Homo sapiens Caspase recruitment domain-containing protein 6 (CARD6) [Q9BX69]

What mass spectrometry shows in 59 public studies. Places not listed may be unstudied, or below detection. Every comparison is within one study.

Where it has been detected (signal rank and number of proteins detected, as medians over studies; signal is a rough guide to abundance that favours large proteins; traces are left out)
  white matter: no. 870 of 3600 (1 study)
  umbilical vein endothelial cells: no. 1500 of 5900 (2 studies, 200 to 2800)
  dermal lymphatic endothelial cells: no. 1400 of 4600 (1 study)
  brain microvascular endothelial cells: no. 2600 of 6500 (2 studies, 1600 to 3500)
  peripheral blood leukemia cells: no. 2800 of 5600 (1 study)
  OKF6/TERT1 cells: no. 2400 of 4100 (1 study)
  dermal microvascular endothelial cells: no. 3100 of 6500 (1 study)
  AML cells: no. 2900 of 5700 (1 study)
  blood neutrophils: no. 2700 of 4500 (2 studies, 2600 to 2800)
  endothelial cells: no. 2700 of 4300 (1 study)
  LM2 cells: no. 3500 of 7400 (1 study)
  mesenchymal stem cells: no. 3600 of 6900 (2 studies, 2200 to 5000)
  THP-1 macrophages: no. 3700 of 7100 (1 study)
  THP-1 macrophages (Homo sapiens with Vaccinia virus): no. 3800 of 7200 (1 study)
  K562 cells: no. 3800 of 6300 (2 studies, 3100 to 4500)
  liver sinusoidal endothelial cells: no. 3900 of 6800 (1 study)
  pelvis bone marrow: no. 3500 of 5500 (1 study)
  vertebra bone marrow: no. 3500 of 5400 (1 study)
  THP-1 cells: no. 3700 of 5900 (3 studies, 3400 to 3900)
  lung endothelial cells: no. 4600 of 8500 (1 study)
  bronchial epithelial cells: no. 3700 of 5500 (1 study)
  HPAC cells: no. 4000 of 6100 (1 study)
  bronchial epithelial cells (Homo sapiens with Severe acute respiratory syndrome coronavirus 2): no. 3700 of 5400 (1 study)
  aortic endothelial cells: no. 4800 of 8600 (1 study)
  kidney endothelial cells: no. 4800 of 8500 (1 study)
  SUM159PT cells: no. 4300 of 6400 (1 study)
  liver endothelial cells: no. 4900 of 8400 (1 study)
  LP-1 cells: no. 4800 of 8100 (1 study)
  CD34+ hematopoietic stem/progenitor cells: no. 4500 of 7000 (1 study)
  HUVEC: no. 4600 of 7300 (2 studies, 3900 to 5300)
  brain endothelial cells: no. 5000 of 8500 (1 study)
  head and neck squamous cell carcinoma tumor: no. 5300 of 9200 (1 study)
  cultured breast cell line: no. 4700 of 6900 (1 study)
  skin organoid epidermis: no. 4700 of 7100 (1 study)
  A549 cells: no. 5100 of 7900 (1 study)
  blood outgrowth endothelial cells: no. 5200 of 8300 (1 study)
  endothelial colony forming cells: no. 5300 of 8300 (1 study)
  cardiac endothelial cells: no. 5500 of 8400 (1 study)
  BT-20 cells: no. 5400 of 8100 (1 study)
  urothelial cells (Homo sapiens with BK polyomavirus): no. 5200 of 7500 (1 study)
  MDA-MB-231 cells: no. 5300 of 7700 (3 studies, 4000 to 5900)
  urothelial cells: no. 5200 of 7500 (1 study)
  ARPE-19 cells: no. 5700 of 8300 (1 study)

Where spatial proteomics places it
  cytosol: NCI-H1975 cells

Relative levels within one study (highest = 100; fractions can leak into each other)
  HCC70 cells 100, HCC1954 cells 49, HCC1937 cells 47, HCC1187 cells 21, down to MCF7 cells 13
  MDA-MB-157 cells 100, BT-20 cells 100, HCC38 cells 45, HCC1143 cells 37, down to MCF7 cells 23
  HCC1937 cells 100, HCC2157 cells 90, MDA-MB-231 cells 84, MDA-MB-468 cells 70, down to SUM185PE cells 36
  TANOUE cells 100, MHH-CALL-2 cells 98, Kasumi-2 cells 96, CCRF-SB cells 91, down to MOLT-14 cells 17

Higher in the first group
  human A549 lung carcinoma cells; cisplatin vs dimethylformamide vehicle: 1.8× (n=5)
  primary B cells isolated from human peripheral blood and cultured; EBV infection (2 days) vs uninfected: 1.6× (n=3)
  primary B cells isolated from human peripheral blood and cultured; EBV infection (4 days) vs uninfected: 2.1× (n=3)
  proliferative early-passage human IMR90 lung fibroblasts; Inflachromene (5 days) vs untreated: 1.8× (n=3)
  proliferative early-passage human IMR90 lung fibroblasts; hydrogen peroxide (2 h, lysed 24 h later) vs untreated: 1.6× (n=3)
  human IMR90 lung fibroblasts; replicative senescence vs proliferative cells: 1.6× (n=4)
  human IMR90 lung fibroblasts; replicative senescence vs proliferative: 1.7× (n=4)
  human iPSC-derived endothelial cells vs human induced pluripotent stem cells; iPSC-derived endothelial cells (day 21) vs undifferentiated iPSCs: quantified only in iEC (n=3)
  human MDA-MB-231 breast cancer cells; palbociclib (7 days) vs DMSO, in serum-containing medium: 1.4× (n=2)
  human SEM B-cell acute lymphoblastic leukemia cells carrying an auxin-inducible degron on CTCF; CTCF degradation by IAA (48 h) vs untreated: 1.4× (n=3)
  PMA-differentiated human THP-1 macrophages vs human THP-1 cells; PMA-differentiated M0 macrophages vs undifferentiated THP-1 monocytes: 1.5× (n=3)
  human U251 glioblastoma cells under continuous temozolomide treatment; temozolomide for 6 days vs untreated: 1.7× (n=5)
  human U251 glioblastoma cells under continuous temozolomide treatment; temozolomide for 10 days vs untreated: 1.9× (n=5)
  human U937 promonocytic cells; DON plus prostratin vs untreated: 1.3× (n=3)

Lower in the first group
  human 22Rv1 prostate cancer cells vs human RWPE-1 benign prostate epithelial cells; 22Rv1 prostate cancer cells vs benign RWPE-1 cells, both in MEM: quantified only in RWPE-1 MEM (n=3)
  human induced pluripotent stem cells 201B7 vs human dermal fibroblasts HDF1388 in culture; iPSC 201B7 vs parental dermal fibroblasts: quantified only in Fibroblasts (n=3)
  human LNCaP prostate cancer cells vs human RWPE-1 benign prostate epithelial cells; LNCaP prostate cancer cells vs benign RWPE-1 cells, both in MEM: quantified only in RWPE-1 MEM (n=3)
  early-stage non-small cell lung cancer tumours; large cell neuroendocrine carcinoma vs adenocarcinoma: 1.5× (n=10)
  in vitro differentiated human SGBS adipocytes; 10 µM TBBPA vs DMSO (4 days): 1.6× (n=4)
  in vitro differentiated human SGBS adipocytes; 10 µM TBBPA vs DMSO (8 days): 1.7× (n=4)
  in vitro differentiated human SGBS adipocytes; 10 µM TCBPA vs DMSO (8 days): 1.6× (n=4)

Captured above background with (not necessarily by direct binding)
  GFP-Trap pull-downs from human hTERT-RPE1 cells stably expressing GFP-WDFY2 vs GFP-Trap pull-downs from human hTERT-RPE1 cells stably expressing GFP; GFP-WDFY2 pull-down vs GFP alone: quantified only in GFP-WDFY2 (n=3)

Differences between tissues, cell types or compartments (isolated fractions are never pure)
  Homo sapiens; immortalized HCMEC/D3 cells vs primary HBMVEC: 3× lower (n=3)

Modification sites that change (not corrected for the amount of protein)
  S119 phosphorylation (Q9BX69): human cardiac myocytes (HCM) in culture; 10% serum (10 min) vs untreated: 4.3× higher (n=4)
  S119 phosphorylation (Q9BX69): human HaCaT cells; 10% serum (10 min) vs untreated: 19× higher (n=4)
  S119 phosphorylation (Q9BX69): human ML-1 cells; 10% serum (10 min) vs untreated: 3.9× higher (n=4)
  S854 phosphorylation (Q9BX69): human retinal pigment epithelial cells; okadaic acid vs untreated: 1.4× higher (n=3)